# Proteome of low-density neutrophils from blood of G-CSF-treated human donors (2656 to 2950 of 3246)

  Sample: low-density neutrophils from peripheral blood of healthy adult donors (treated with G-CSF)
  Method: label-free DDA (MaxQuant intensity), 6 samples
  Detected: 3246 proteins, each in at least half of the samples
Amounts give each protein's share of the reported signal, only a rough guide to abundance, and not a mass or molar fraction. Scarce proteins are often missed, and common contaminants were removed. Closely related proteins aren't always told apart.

| Rank | Gene | Protein | Abundance (ppm) | Seen in |
| --- | --- | --- | --- | --- |
| 2656 | UBE2F | NEDD8-conjugating enzyme UBE2F | 10 | 5/6 |
| 2657 | SPRYD4 | SPRY domain-containing protein 4 | 10 | 4/6 |
| 2658 | TNFRSF1A | Tumor necrosis factor receptor superfamily member 1A | 10 | 4/6 |
| 2659 | TBC1D13 | TBC1 domain family member 13 | 10 | 6/6 |
| 2660 | FXN | Frataxin, mitochondrial | 10 | 3/6 |
| 2661 | SLC15A4 | Solute carrier family 15 member 4 | 10 | 5/6 |
| 2662 | SLC27A3 | Long-chain fatty acid transport protein 3 | 10 | 5/6 |
| 2663 | PPWD1 | Peptidylprolyl isomerase domain and WD repeat-containing protein 1 | 10 | 5/6 |
| 2664 | TSC22D4 | TSC22 domain family protein 4 | 10 | 4/6 |
| 2665 | PIK3CB | Phosphatidylinositol 4,5-bisphosphate 3-kinase catalytic subunit beta isoform | 10 | 5/6 |
| 2666 | FBP1 | Fructose-1,6-bisphosphatase 1 | 10 | 6/6 |
| 2667 | POLR3C | DNA-directed RNA polymerase III subunit RPC3 | 10 | 6/6 |
| 2668 | KIF4A | Chromosome-associated kinesin KIF4A | 10 | 6/6 |
| 2669 | APIP | Methylthioribulose-1-phosphate dehydratase | 10 | 5/6 |
| 2670 | VNN1 | Pantetheinase | 10 | 6/6 |
| 2671 | TRMT6 | tRNA (adenine(58)-N(1))-methyltransferase non-catalytic subunit TRM6 | 10 | 4/6 |
| 2672 | ADAM8 | Disintegrin and metalloproteinase domain-containing protein 8 | 10 | 5/6 |
| 2673 | IFT27 | Intraflagellar transport protein 27 homolog | 10 | 5/6 |
| 2674 | HBS1L | HBS1-like protein | 9.9 | 5/6 |
| 2675 | NDUFA13 | NADH dehydrogenase [ubiquinone] 1 alpha subcomplex subunit 13 | 9.9 | 4/6 |
| 2676 | CFAP20 | Cilia- and flagella-associated protein 20 | 9.9 | 3/6 |
| 2677 | POGZ | Pogo transposable element with ZNF domain | 9.9 | 5/6 |
| 2678 | ORC3 | Origin recognition complex subunit 3 | 9.8 | 6/6 |
| 2679 | PYM1 | Partner of Y14 and mago | 9.8 | 5/6 |
| 2680 | CBX1 | Chromobox protein homolog 1 | 9.8 | 5/6 |
| 2681 | BRAP | BRCA1-associated protein | 9.8 | 6/6 |
| 2682 | ATP6V1D | V-type proton ATPase subunit D | 9.8 | 5/6 |
| 2683 | MRPL37 | Large ribosomal subunit protein mL37 | 9.8 | 5/6 |
| 2684 | EIPR1 | EARP and GARP complex-interacting protein 1 | 9.8 | 6/6 |
| 2685 | TAX1BP1 | Tax1-binding protein 1 | 9.7 | 6/6 |
| 2686 | CLPTM1 | Putative lipid scramblase CLPTM1 | 9.7 | 6/6 |
| 2687 | LCMT1 | Leucine carboxyl methyltransferase 1 | 9.7 | 6/6 |
| 2688 | ERBIN | Erbin | 9.7 | 6/6 |
| 2689 | CMAS | N-acylneuraminate cytidylyltransferase | 9.7 | 6/6 |
| 2690 | COMMD8 | COMM domain-containing protein 8 | 9.6 | 5/6 |
| 2691 | BCAT1 | Branched-chain-amino-acid aminotransferase, cytosolic | 9.6 | 5/6 |
| 2692 | PRIM1 | DNA primase small subunit | 9.6 | 6/6 |
| 2693 | NDUFA12 | NADH dehydrogenase [ubiquinone] 1 alpha subcomplex subunit 12 | 9.6 | 6/6 |
| 2694 | SKIC3 | Superkiller complex protein 3 | 9.6 | 6/6 |
| 2695 | MPI | Mannose-6-phosphate isomerase | 9.6 | 5/6 |
| 2696 | GPAT3 | Glycerol-3-phosphate acyltransferase 3 | 9.6 | 3/6 |
| 2697 | EED | Polycomb protein EED | 9.6 | 4/6 |
| 2698 | VPS39 | Vam6/Vps39-like protein | 9.5 | 6/6 |
| 2699 | HSP90AB4P | Putative heat shock protein HSP 90-beta 4 | 9.5 | 6/6 |
| 2700 | ITM2B | Integral membrane protein 2B | 9.5 | 5/6 |
| 2701 | IGBP1 | Immunoglobulin-binding protein 1 | 9.5 | 3/6 |
| 2702 | AGO2 | Protein argonaute-2 | 9.5 | 5/6 |
| 2703 | PPME1 | Protein phosphatase methylesterase 1 | 9.4 | 4/6 |
| 2704 | GGA1 | ADP-ribosylation factor-binding protein GGA1 | 9.4 | 4/6 |
| 2705 | SPC25 | Kinetochore protein Spc25 | 9.4 | 5/6 |
| 2706 | MTHFD1L | Monofunctional C1-tetrahydrofolate synthase, mitochondrial | 9.4 | 5/6 |
| 2707 | LRBA | Lipopolysaccharide-responsive and beige-like anchor protein | 9.4 | 6/6 |
| 2708 | DUSP23 | Dual specificity protein phosphatase 23 | 9.4 | 3/6 |
| 2709 | OCIAD1 | OCIA domain-containing protein 1 | 9.3 | 6/6 |
| 2710 | RPRD2 | Regulation of nuclear pre-mRNA domain-containing protein 2 | 9.3 | 4/6 |
| 2711 | ARFGAP1 | ADP-ribosylation factor GTPase-activating protein 1 | 9.3 | 5/6 |
| 2712 | IGSF6 | Immunoglobulin superfamily member 6 | 9.3 | 5/6 |
| 2713 | PDCD11 | Protein RRP5 homolog | 9.2 | 5/6 |
| 2714 | NAIP | Baculoviral IAP repeat-containing protein 1 | 9.2 | 6/6 |
| 2715 | XRN1 | 5'-3' exoribonuclease 1 | 9.2 | 3/6 |
| 2716 | NCAPD3 | Condensin-2 complex subunit D3 | 9.2 | 5/6 |
| 2717 | GDAP2 | Ganglioside-induced differentiation-associated protein 2 | 9.2 | 5/6 |
| 2718 | ANAPC7 | Anaphase-promoting complex subunit 7 | 9.1 | 4/6 |
| 2719 | CLASP1 | CLIP-associating protein 1 | 9.1 | 4/6 |
| 2720 | TBC1D9B | TBC1 domain family member 9B | 9.1 | 6/6 |
| 2721 | NOC2L | Nucleolar complex protein 2 homolog | 9.1 | 6/6 |
| 2722 | GMFB | Glia maturation factor beta | 9 | 6/6 |
| 2723 | NDUFA7 | NADH dehydrogenase [ubiquinone] 1 alpha subcomplex subunit 7 | 9 | 4/6 |
| 2724 | USP48 | Ubiquitin carboxyl-terminal hydrolase 48 | 9 | 5/6 |
| 2725 | CCDC43 | Coiled-coil domain-containing protein 43 | 9 | 3/6 |
| 2726 | SREK1 | Splicing regulatory glutamine/lysine-rich protein 1 | 9 | 5/6 |
| 2727 | TFCP2/TFCP2L1 | Alpha-globin transcription factor CP2 | 9 | 5/6 |
| 2728 | ELAC2 | Zinc phosphodiesterase ELAC protein 2 | 9 | 6/6 |
| 2729 | ARIH1 | E3 ubiquitin-protein ligase ARIH1 | 9 | 6/6 |
| 2730 | FN1 | Fibronectin | 9 | 3/6 |
| 2731 | DNPH1 | 5-hydroxymethyl-dUMP N-hydrolase | 9 | 4/6 |
| 2732 | SNUPN | Snurportin-1 | 9 | 5/6 |
| 2733 | COQ5 | 2-methoxy-6-polyprenyl-1,4-benzoquinol methylase, mitochondrial | 8.9 | 6/6 |
| 2734 | MTX1 | Metaxin-1 | 8.9 | 6/6 |
| 2735 | RBM10 | RNA-binding protein 10 | 8.9 | 5/6 |
| 2736 | ELP3 | Elongator complex protein 3 | 8.9 | 5/6 |
| 2737 | ARL1 | ADP-ribosylation factor-like protein 1 | 8.9 | 6/6 |
| 2738 | VPS37C | Vacuolar protein sorting-associated protein 37C | 8.9 | 6/6 |
| 2739 | CYBRD1 | Plasma membrane ascorbate-dependent reductase CYBRD1 | 8.8 | 4/6 |
| 2740 | TOR4A | Torsin-4A | 8.8 | 6/6 |
| 2741 | CHCHD4 | Mitochondrial intermembrane space import and assembly protein 40 | 8.8 | 6/6 |
| 2742 | UTP4 | U3 small nucleolar RNA-associated protein 4 homolog | 8.8 | 6/6 |
| 2743 | STAM | Signal transducing adapter molecule 1 | 8.8 | 6/6 |
| 2744 | SLC25A40 | Mitochondrial glutathione transporter SLC25A40 | 8.7 | 5/6 |
| 2745 | NNMT | Nicotinamide N-methyltransferase | 8.7 | 6/6 |
| 2746 | ZFR | Zinc finger RNA-binding protein | 8.7 | 6/6 |
| 2747 | DYNC1LI2 | Cytoplasmic dynein 1 light intermediate chain 2 | 8.7 | 6/6 |
| 2748 | MED23 | Mediator of RNA polymerase II transcription subunit 23 | 8.6 | 5/6 |
| 2749 | GTF2A1 | Transcription initiation factor IIA subunit 1 | 8.6 | 5/6 |
| 2750 | CLCC1 | Chloride channel CLIC-like protein 1 | 8.6 | 6/6 |
| 2751 | MAP3K7 | Mitogen-activated protein kinase kinase kinase 7 | 8.6 | 3/6 |
| 2752 | CDC16 | Cell division cycle protein 16 homolog | 8.6 | 3/6 |
| 2753 | WDR70 | WD repeat-containing protein 70 | 8.6 | 5/6 |
| 2754 | HECTD1 | E3 ubiquitin-protein ligase HECTD1 | 8.6 | 6/6 |
| 2755 | PES1 | Pescadillo homolog | 8.6 | 4/6 |
| 2756 | TRIM26 | Tripartite motif-containing protein 26 | 8.6 | 3/6 |
| 2757 | NAGA | Alpha-N-acetylgalactosaminidase | 8.6 | 5/6 |
| 2758 | TRAPPC11 | Trafficking protein particle complex subunit 11 | 8.5 | 6/6 |
| 2759 | GALNS | N-acetylgalactosamine-6-sulfatase | 8.4 | 5/6 |
| 2760 | CD46 | Membrane cofactor protein | 8.4 | 6/6 |
| 2761 | EMC3 | ER membrane protein complex subunit 3 | 8.4 | 6/6 |
| 2762 | SRGAP2/SRGAP2B/SRGAP2C | SLIT-ROBO Rho GTPase-activating protein 2 | 8.4 | 5/6 |
| 2763 | ACSL4 | Long-chain-fatty-acid--CoA ligase 4 | 8.4 | 6/6 |
| 2764 | TOMM6 | Mitochondrial import receptor subunit TOM6 homolog | 8.3 | 4/6 |
| 2765 | MYG1 | MYG1 exonuclease | 8.3 | 5/6 |
| 2766 | LARP4B | La-related protein 4B | 8.3 | 5/6 |
| 2767 | MME | Neprilysin | 8.3 | 5/6 |
| 2768 | GALM | Galactose mutarotase | 8.3 | 6/6 |
| 2769 | CHD1/CHD2 | Chromodomain-helicase-DNA-binding protein 1 | 8.3 | 5/6 |
| 2770 | MYO5A | Unconventional myosin-Va | 8.3 | 5/6 |
| 2771 | IGFBP7 | Insulin-like growth factor-binding protein 7 | 8.3 | 6/6 |
| 2772 | BAG1 | BAG family molecular chaperone regulator 1 | 8.3 | 5/6 |
| 2773 | NFKB2 | Nuclear factor NF-kappa-B p100 subunit | 8.3 | 6/6 |
| 2774 | TTR | Transthyretin | 8.2 | 6/6 |
| 2775 | GON7 | EKC/KEOPS complex subunit GON7 | 8.2 | 6/6 |
| 2776 | TMEM87A | Transmembrane protein 87A | 8.2 | 5/6 |
| 2777 | IRAK4 | Interleukin-1 receptor-associated kinase 4 | 8.2 | 5/6 |
| 2778 | RAVER1 | Ribonucleoprotein PTB-binding 1 | 8.2 | 5/6 |
| 2779 | AHCTF1 | Protein ELYS | 8.2 | 6/6 |
| 2780 | CLTCL1 | Clathrin heavy chain 2 | 8.2 | 3/6 |
| 2781 | SELL | L-selectin | 8.1 | 4/6 |
| 2782 | GHDC | GH3 domain-containing protein | 8.1 | 6/6 |
| 2783 | DDAH2 | Putative hydrolase DDAH2 | 8.1 | 5/6 |
| 2784 | VPS53 | Vacuolar protein sorting-associated protein 53 homolog | 8.1 | 5/6 |
| 2785 | GSTZ1 | Maleylacetoacetate isomerase | 8.1 | 4/6 |
| 2786 | SERPINB2 | Plasminogen activator inhibitor 2 | 8.1 | 3/6 |
| 2787 | TANK | TRAF family member-associated NF-kappa-B activator | 8.1 | 4/6 |
| 2788 | PIK3C3 | Phosphatidylinositol 3-kinase catalytic subunit type 3 | 8.1 | 6/6 |
| 2789 | COPS7A | COP9 signalosome complex subunit 7a | 8.1 | 4/6 |
| 2790 | HLA-E | HLA class I histocompatibility antigen, alpha chain E | 8 | 5/6 |
| 2791 | THBS1 | Thrombospondin-1 | 8 | 4/6 |
| 2792 | MRPL17 | Large ribosomal subunit protein bL17m | 8 | 6/6 |
| 2793 | CARD16 | Caspase recruitment domain-containing protein 16 | 8 | 4/6 |
| 2794 | PRKAG1 | 5'-AMP-activated protein kinase subunit gamma-1 | 8 | 4/6 |
| 2795 | DHX36 | ATP-dependent DNA/RNA helicase DHX36 | 8 | 6/6 |
| 2796 | CRYZ | Quinone oxidoreductase | 8 | 5/6 |
| 2797 | ZC3H4 | Zinc finger CCCH domain-containing protein 4 | 8 | 5/6 |
| 2798 | NBN | Nibrin | 7.9 | 6/6 |
| 2799 | PHPT1 | 14 kDa phosphohistidine phosphatase | 7.9 | 6/6 |
| 2800 | COMMD10 | COMM domain-containing protein 10 | 7.9 | 4/6 |
| 2801 | CEBPB | CCAAT/enhancer-binding protein beta | 7.9 | 3/6 |
| 2802 | SEC11C | Signal peptidase complex catalytic subunit SEC11C | 7.9 | 3/6 |
| 2803 | DGAT1 | Diacylglycerol O-acyltransferase 1 | 7.8 | 5/6 |
| 2804 | CYTH1 | Cytohesin-1 | 7.8 | 5/6 |
| 2805 | NCOR1 | Nuclear receptor corepressor 1 | 7.8 | 6/6 |
| 2806 | ELOVL1 | Very long chain fatty acid elongase 1 | 7.8 | 5/6 |
| 2807 | OSBPL5 | Oxysterol-binding protein-related protein 5 | 7.7 | 5/6 |
| 2808 | ITGAX | Integrin alpha-X | 7.7 | 6/6 |
| 2809 | RAB4B | Ras-related protein Rab-4B | 7.7 | 5/6 |
| 2810 | REPS1/REPS2 | RalBP1-associated Eps domain-containing protein 1 | 7.7 | 5/6 |
| 2811 | WDR11 | WD repeat-containing protein 11 | 7.7 | 5/6 |
| 2812 | INTS7 | Integrator complex subunit 7 | 7.6 | 5/6 |
| 2813 | COG4 | Conserved oligomeric Golgi complex subunit 4 | 7.6 | 6/6 |
| 2814 | IVNS1ABP | Influenza virus NS1A-binding protein | 7.6 | 5/6 |
| 2815 | LILRA5 | Leukocyte immunoglobulin-like receptor subfamily A member 5 | 7.6 | 6/6 |
| 2816 | RNF149 | E3 ubiquitin-protein ligase RNF149 | 7.6 | 4/6 |
| 2817 | TRMT1L | tRNA (guanine(27)-N(2))-dimethyltransferase | 7.6 | 6/6 |
| 2818 | FPR2 | N-formyl peptide receptor 2 | 7.6 | 3/6 |
| 2819 | SAMD9 | Sterile alpha motif domain-containing protein 9 | 7.6 | 6/6 |
| 2820 | DCTD | Deoxycytidylate deaminase | 7.6 | 4/6 |
| 2821 | KDM3B | Lysine-specific demethylase 3B | 7.5 | 6/6 |
| 2822 | EDEM1 | ER degradation-enhancing alpha-mannosidase-like protein 1 | 7.5 | 6/6 |
| 2823 | HMGN5 | High mobility group nucleosome-binding domain-containing protein 5 | 7.4 | 6/6 |
| 2824 | KRI1 | Protein KRI1 homolog | 7.4 | 6/6 |
| 2825 | PIP4K2B | Phosphatidylinositol 5-phosphate 4-kinase type-2 beta | 7.3 | 5/6 |
| 2826 | TIMM9 | Mitochondrial import inner membrane translocase subunit Tim9 | 7.3 | 5/6 |
| 2827 | TXLNA | Alpha-taxilin | 7.3 | 6/6 |
| 2828 | ADA2 | Adenosine deaminase 2 | 7.3 | 4/6 |
| 2829 | CMIP | C-Maf-inducing protein | 7.3 | 4/6 |
| 2830 | SCARB2 | Lysosome membrane protein 2 | 7.2 | 4/6 |
| 2831 | ACO1 | Cytoplasmic aconitate hydratase | 7.2 | 5/6 |
| 2832 | MTFP1 | Mitochondrial fission process protein 1 | 7.2 | 5/6 |
| 2833 | TERF1 | Telomeric repeat-binding factor 1 | 7.2 | 4/6 |
| 2834 | SDR39U1 | Epimerase family protein SDR39U1 | 7.2 | 6/6 |
| 2835 | CARD6 | Caspase recruitment domain-containing protein 6 | 7.1 | 5/6 |
| 2836 | TRMT1 | tRNA (guanine(26)-N(2))-dimethyltransferase | 7.1 | 5/6 |
| 2837 | NCK1 | SH2/SH3 adapter protein NCK1 | 7.1 | 3/6 |
| 2838 | RAB24 | Ras-related protein Rab-24 | 7.1 | 5/6 |
| 2839 | FAM98A | Protein FAM98A | 7.1 | 5/6 |
| 2840 | ITGB1 | Integrin beta-1 | 7.1 | 6/6 |
| 2841 | ACOT2/ACOT1 | Acyl-coenzyme A thioesterase 2, mitochondrial | 7.1 | 5/6 |
| 2842 | KIF13A | Kinesin-like protein KIF13A | 7.1 | 6/6 |
| 2843 | C16orf54 | Transmembrane protein C16orf54 | 7.1 | 3/6 |
| 2844 | TLE3 | Transducin-like enhancer protein 3 | 7 | 3/6 |
| 2845 | MECP2 | Methyl-CpG-binding protein 2 | 7 | 6/6 |
| 2846 | THOC5 | THO complex subunit 5 | 7 | 6/6 |
| 2847 | SLC12A9 | Solute carrier family 12 member 9 | 7 | 5/6 |
| 2848 | ACOT9 | Acyl-coenzyme A thioesterase 9, mitochondrial | 6.9 | 3/6 |
| 2849 | PAIP1 | Polyadenylate-binding protein-interacting protein 1 | 6.9 | 4/6 |
| 2850 | TRAPPC12 | Trafficking protein particle complex subunit 12 | 6.9 | 6/6 |
| 2851 | FUCA2 | Plasma alpha-L-fucosidase | 6.8 | 4/6 |
| 2852 | GOSR2 | Golgi SNAP receptor complex member 2 | 6.8 | 3/6 |
| 2853 | RALBP1 | RalA-binding protein 1 | 6.8 | 6/6 |
| 2854 | PPFIA1 | Liprin-alpha-1 | 6.8 | 6/6 |
| 2855 | ADPRS | ADP-ribosylhydrolase ARH3 | 6.8 | 6/6 |
| 2856 | SBDS | Ribosome maturation protein SBDS | 6.7 | 4/6 |
| 2857 | EVL | Ena/VASP-like protein | 6.7 | 5/6 |
| 2858 | NDE1/NDEL1 | Nuclear distribution protein nudE homolog 1 | 6.7 | 4/6 |
| 2859 | INTS10 | Integrator complex subunit 10 | 6.7 | 5/6 |
| 2860 | HBB | Hemoglobin subunit beta | 6.7 | 4/6 |
| 2861 | PPIG | Peptidyl-prolyl cis-trans isomerase G | 6.7 | 6/6 |
| 2862 | MAN2A1 | Alpha-mannosidase 2 | 6.7 | 6/6 |
| 2863 | INTS8 | Integrator complex subunit 8 | 6.6 | 5/6 |
| 2864 | EXOSC7 | Exosome complex component RRP42 | 6.6 | 4/6 |
| 2865 | DACH1 | Dachshund homolog 1 | 6.6 | 6/6 |
| 2866 | STEAP4 | Metalloreductase STEAP4 | 6.6 | 6/6 |
| 2867 | WDR44 | WD repeat-containing protein 44 | 6.6 | 6/6 |
| 2868 | UBASH3B | Ubiquitin-associated and SH3 domain-containing protein B | 6.6 | 4/6 |
| 2869 | TMEM192 | Transmembrane protein 192 | 6.5 | 6/6 |
| 2870 | INPP1 | Inositol polyphosphate 1-phosphatase | 6.5 | 4/6 |
| 2871 | UFM1 | Ubiquitin-fold modifier 1 | 6.5 | 4/6 |
| 2872 | GK/GK3/GK2 | Glycerol kinase | 6.5 | 4/6 |
| 2873 | CEPT1 | Choline/ethanolaminephosphotransferase 1 | 6.5 | 4/6 |
| 2874 | VPS37A | Vacuolar protein sorting-associated protein 37A | 6.5 | 5/6 |
| 2875 | C11orf68 | UPF0696 protein C11orf68 | 6.5 | 5/6 |
| 2876 | CIZ1 | Cip1-interacting zinc finger protein | 6.5 | 5/6 |
| 2877 | ZW10 | Centromere/kinetochore protein zw10 homolog | 6.5 | 5/6 |
| 2878 | CYP4F8 | Cytochrome P450 4F8 | 6.4 | 4/6 |
| 2879 | FANCI | Fanconi anemia group I protein | 6.4 | 5/6 |
| 2880 | ARMCX3 | Armadillo repeat-containing X-linked protein 3 | 6.4 | 6/6 |
| 2881 | N4BP1 | NEDD4-binding protein 1 | 6.4 | 5/6 |
| 2882 | RABGGTB | Geranylgeranyl transferase type-2 subunit beta | 6.3 | 5/6 |
| 2883 | CETN2 | Centrin-2 | 6.3 | 6/6 |
| 2884 | MAST3 | Microtubule-associated serine/threonine-protein kinase 3 | 6.3 | 4/6 |
| 2885 | PPP2R5E | Serine/threonine-protein phosphatase 2A 56 kDa regulatory subunit epsilon isoform | 6.3 | 6/6 |
| 2886 | LRRC57 | Leucine-rich repeat-containing protein 57 | 6.3 | 5/6 |
| 2887 | HYPK | Huntingtin-interacting protein K | 6.3 | 4/6 |
| 2888 | INTS12 | Integrator complex subunit 12 | 6.3 | 5/6 |
| 2889 | TRPV2 | Transient receptor potential cation channel subfamily V member 2 | 6.2 | 6/6 |
| 2890 | RABGAP1 | Rab GTPase-activating protein 1 | 6.2 | 6/6 |
| 2891 | SHKBP1 | SH3KBP1-binding protein 1 | 6.2 | 5/6 |
| 2892 | GOLGA5 | Golgin subfamily A member 5 | 6.2 | 4/6 |
| 2893 | ROCK2 | Rho-associated protein kinase 2 | 6.2 | 4/6 |
| 2894 | IGHA1/IGHA2 | Immunoglobulin heavy constant alpha 1 | 6.1 | 4/6 |
| 2895 | SQSTM1 | Sequestosome-1 | 6.1 | 6/6 |
| 2896 | COMMD6 | COMM domain-containing protein 6 | 6.1 | 3/6 |
| 2897 | CCNDBP1 | Cyclin-D1-binding protein 1 | 6.1 | 5/6 |
| 2898 | STX18 | Syntaxin-18 | 6.1 | 4/6 |
| 2899 | APOB | Apolipoprotein B-100 | 6.1 | 4/6 |
| 2900 | DZIP3 | E3 ubiquitin-protein ligase DZIP3 | 6.1 | 3/6 |
| 2901 | GNL2 | Nucleolar GTP-binding protein 2 | 6.1 | 3/6 |
| 2902 | COPS7B | COP9 signalosome complex subunit 7b | 6.1 | 6/6 |
| 2903 | POLR2D | DNA-directed RNA polymerase II subunit RPB4 | 6 | 4/6 |
| 2904 | PTGR1 | Prostaglandin reductase 1 | 6 | 4/6 |
| 2905 | PARP9 | Protein mono-ADP-ribosyltransferase PARP9 | 6 | 5/6 |
| 2906 | CSGALNACT2 | Chondroitin sulfate N-acetylgalactosaminyltransferase 2 | 6 | 6/6 |
| 2907 | DNAJC2 | DnaJ homolog subfamily C member 2 | 6 | 4/6 |
| 2908 | TCEAL3 | Transcription elongation factor A protein-like 3 | 6 | 6/6 |
| 2909 | ELL | RNA polymerase II elongation factor ELL | 6 | 4/6 |
| 2910 | EPPK1 | Epiplakin | 5.9 | 4/6 |
| 2911 | LEPROT | Leptin receptor gene-related protein | 5.9 | 5/6 |
| 2912 | HDHD5 | Haloacid dehalogenase-like hydrolase domain-containing 5 | 5.9 | 4/6 |
| 2913 | DCTN3 | Dynactin subunit 3 | 5.9 | 3/6 |
| 2914 | SUPT4H1 | Transcription elongation factor SPT4 | 5.9 | 4/6 |
| 2915 | VCPIP1 | Deubiquitinating protein VCPIP1 | 5.9 | 6/6 |
| 2916 | SLC1A4 | Neutral amino acid transporter A | 5.9 | 6/6 |
| 2917 | TIGAR | Fructose-2,6-bisphosphatase TIGAR | 5.8 | 4/6 |
| 2918 | VPS41 | Vacuolar protein sorting-associated protein 41 homolog | 5.8 | 6/6 |
| 2919 | LY75 | Lymphocyte antigen 75 | 5.8 | 6/6 |
| 2920 | MPC1 | Mitochondrial pyruvate carrier 1 | 5.8 | 5/6 |
| 2921 | HACD4 | Very-long-chain (3R)-3-hydroxyacyl-CoA dehydratase 4 | 5.8 | 4/6 |
| 2922 | USP19 | Ubiquitin carboxyl-terminal hydrolase 19 | 5.8 | 6/6 |
| 2923 | TMC8 | Transmembrane channel-like protein 8 | 5.8 | 4/6 |
| 2924 | CREB1 | Cyclic AMP-responsive element-binding protein 1 | 5.8 | 4/6 |
| 2925 | GOLGA7 | Golgin subfamily A member 7 | 5.8 | 4/6 |
| 2926 | UPF2 | Regulator of nonsense transcripts 2 | 5.7 | 5/6 |
| 2927 | CEP170 | Centrosomal protein of 170 kDa | 5.7 | 5/6 |
| 2928 | WAPL | Wings apart-like protein homolog | 5.7 | 6/6 |
| 2929 | ZNF622 | Cytoplasmic 60S subunit biogenesis factor ZNF622 | 5.6 | 4/6 |
| 2930 | VPS13A | Intermembrane lipid transfer protein VPS13A | 5.6 | 5/6 |
| 2931 | RIF1 | Telomere-associated protein RIF1 | 5.6 | 6/6 |
| 2932 | PELO | Protein pelota homolog | 5.6 | 3/6 |
| 2933 | AFTPH | Aftiphilin | 5.6 | 6/6 |
| 2934 | CSF2RA | Granulocyte-macrophage colony-stimulating factor receptor subunit alpha | 5.6 | 5/6 |
| 2935 | PARP14 | Protein mono-ADP-ribosyltransferase PARP14 | 5.6 | 4/6 |
| 2936 | SYNE3 | Nesprin-3 | 5.6 | 6/6 |
| 2937 | PDZD8 | PDZ domain-containing protein 8 | 5.6 | 4/6 |
| 2938 | DIMT1 | Dimethyladenosine transferase | 5.5 | 4/6 |
| 2939 | UBE4B | Ubiquitin conjugation factor E4 B | 5.5 | 5/6 |
| 2940 | ARHGEF7 | Rho guanine nucleotide exchange factor 7 | 5.5 | 4/6 |
| 2941 | BPNT1 | 3'(2'),5'-bisphosphate nucleotidase 1 | 5.5 | 3/6 |
| 2942 | TRAF3IP3 | TRAF3-interacting JNK-activating modulator | 5.5 | 5/6 |
| 2943 | ARFGAP3 | ADP-ribosylation factor GTPase-activating protein 3 | 5.5 | 4/6 |
| 2944 | NUP37 | Nucleoporin Nup37 | 5.5 | 4/6 |
| 2945 | PAIP2 | Polyadenylate-binding protein-interacting protein 2 | 5.5 | 5/6 |
| 2946 | SIRPB1 | Signal-regulatory protein beta-1 | 5.4 | 6/6 |
| 2947 | PM20D2 | Xaa-Arg dipeptidase | 5.4 | 5/6 |
| 2948 | FPGT | Fucose-1-phosphate guanylyltransferase | 5.4 | 5/6 |
| 2949 | ATG4B | Cysteine protease ATG4B | 5.4 | 6/6 |
| 2950 | POU2F2 | POU domain, class 2, transcription factor 2 | 5.4 | 4/6 |